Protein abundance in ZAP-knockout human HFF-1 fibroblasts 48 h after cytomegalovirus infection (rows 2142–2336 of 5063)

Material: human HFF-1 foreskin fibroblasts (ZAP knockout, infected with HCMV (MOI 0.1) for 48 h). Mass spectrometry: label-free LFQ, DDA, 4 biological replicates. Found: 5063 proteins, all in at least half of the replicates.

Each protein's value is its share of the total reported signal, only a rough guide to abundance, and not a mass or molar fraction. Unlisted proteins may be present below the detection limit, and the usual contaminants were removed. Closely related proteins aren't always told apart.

gene	amount (ppm)
ATP6V1F	47
TBL3	47
PBK	47
NUP50	47
CHCHD6	47
TSPYL1	47
CLIP2	47
PLAU	47
GLRX	46
THOC2	46
EPS8	46
DDX54	46
EXOC5	46
MRPL3	46
SNAP23	46
FNDC3B	46
NOL11	46
RIPK1	46
DAB2	46
ACP1	46
YIF1B	46
NT5DC3	46
HOOK3	46
FDFT1	46
MGAT2	46
AGFG1	46
ARSA	46
TIMM13	46
NDUFS4	46
AKT1	46
UBE3C	46
NT5C2	46
LMOD1	46
ABHD16A	46
ACTR1B	45
CDK2	45
SVIL	45
OXA1L	45
GIT2	45
TMX4	45
SEPHS1	45
RAD23A	45
TP53I3	45
PI4KA	45
ACOT13	45
SGTA	45
NPM3	45
AKR1C1/AKR1C3	45
QDPR	45
NIPSNAP1	45
WLS	45
YARS2	45
MRPL24	45
RBM12B	45
LIN7C	45
PCNP	45
SH3PXD2B	45
PRPF31	45
GATAD2A	45
ABCF3	45
MAP7D1	45
HIBCH	45
PURA	45
UBR5	45
EIF2B3	45
RECK	45
CTNNBL1	45
OS9	45
SYNPO2	45
TK1	45
CHERP	45
PRKRA	44
GYS1	44
BPNT1	44
PHPT1	44
AIP	44
NRBP1	44
HMGB3	44
PTMS	44
GPAA1	44
PKN2	44
TMEM87A	44
THOP1	44
SLFN5	44
TSNAX	44
TRMT10C	44
NDRG1	44
NFU1	44
MFN2	44
MAPK3	44
CMTR1	44
MOB1A	44
EEF1A2	44
EOGT	44
SEPTIN10	44
ATOX1	44
SLC12A2	44
ZNF638	44
DIP2B	44
MRPS23	44
DNAJC11	44
ZC3H11A	44
ALG5	44
LPCAT1	44
RP2	43
ATP5MF	43
STK10	43
TACC1	43
RPRD1B	43
NT5C3A	43
GALK1	43
DYNLT1	43
CPSF3	43
KIF11	43
TBL1XR1	43
ARHGEF7	43
PELO	43
DCP1A	43
USP15	43
SH3BP4	43
NUP85	42
CCDC6	42
MAN1B1	42
EIF2B1	42
TRIP13	42
EXOC8	42
MICAL1	42
NDUFC2/NDUFC2-KCTD14	42
BCAP29	42
CDH11	42
SPRYD4	42
PBDC1	42
UBE2Z	42
RBM15	42
MXRA7	42
PVR	42
CNPY4	42
POLA1	42
IST1	42
CSTF1	42
MRPS9	42
VAC14	42
SPARC	42
ORMDL2	42
PMM2	42
WDR3	42
DARS2	42
RAB35	42
CMAS	42
FADS2	42
EXOC1	41
MAP2K3	41
BOP1	41
RAB5B	41
CTSL	41
AIDA	41
NME3	41
EBP	41
UTP15	41
POLR2C	41
SPR	41
CYBRD1	41
PPP1CC	41
PACS1	41
GSDME	41
GAK	41
VPS52	41
RBM28	41
HMGN2	41
CARHSP1	41
TAX1BP3	41
OSBPL3	41
CLEC16A	41
HECTD1	41
RPS6KA3	41
UBE2K	40
DLG1	40
UTP4	40
RSF1	40
CCDC124	40
YME1L1	40
DNAJC1	40
MTX1	40
PIEZO1	40
MCCC2	40
RRP1B	40
NEK9	40
MRPS35	40
VPS4A	40
LIG1	40
STUB1	40
MRPL14	40
DDX56	40
KDM1A	40
TES	40